Title: Bacillus subtilis Sporulation-control protein spo0M (spo0M) [P71088]

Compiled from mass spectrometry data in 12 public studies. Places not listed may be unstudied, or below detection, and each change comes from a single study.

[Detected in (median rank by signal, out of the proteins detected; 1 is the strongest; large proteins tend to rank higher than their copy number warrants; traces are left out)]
cultured cells | rank 260 of 1700 (7 studies, 100 to 760)
pellicle biofilm | rank 480 of 2500 (1 study)
spores and germinating cells | rank 470 of 1500 (1 study)

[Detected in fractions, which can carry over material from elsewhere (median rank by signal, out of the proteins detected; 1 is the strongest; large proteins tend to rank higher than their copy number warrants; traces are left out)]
cultured cells, soluble fraction | rank 170 of 1700 (1 study)
cultured cells, cytosol | rank 220 of 930 (2 studies, 170 to 280)

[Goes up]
Bacillus subtilis strain 168 (KM0) cells grown in mineral salt medium; 75 g/L surfactin (10 min) vs untreated: 2-fold (n=3)
Bacillus subtilis PY79 wild-type cells; 3% ethanol (60 min) vs untreated: 9.4-fold (n=3)
Bacillus subtilis PY79 cells with clean deletion of rsbRA-rsbS and all other stressosome components; 3% ethanol (60 min) vs untreated, in stressosome deletion strain: 9-fold (n=3)
Bacillus subtilis PY79 cells with stop codons in rsbRA and rsbS and deletion of other stressosome components; 3% ethanol (60 min) vs untreated, in rsbRA/rsbS stop-codon strain: 6.9-fold (n=3)
pellicle biofilm of Bacillus subtilis NCIB 3610; 20 h vs 8 h of biofilm growth: 2.4-fold (n=3)
pellicle biofilm of Bacillus subtilis NCIB 3610; 32 h vs 8 h of biofilm growth: 2.4-fold (n=3)
spores of Bacillus subtilis strain PS533; moderate high-pressure superdormant spores vs initial dormant spores: 1.5-fold (n=4)

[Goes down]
Bacillus subtilis 168 cells grown in LB; transition phase vs late exponential phase, (p)ppGpp0 mutant: 1.5-fold (n=4)